Fructoselysine

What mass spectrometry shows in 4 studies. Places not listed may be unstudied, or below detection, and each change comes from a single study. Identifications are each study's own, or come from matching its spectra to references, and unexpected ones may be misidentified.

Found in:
* liver (Homo sapiens)	1 study
* T cells (Homo sapiens)	1 study
* embryonic cerebrospinal fluid (Mus musculus)	1 study
* blood serum (Mus musculus)	1 study
* feces (Mus musculus)	1 study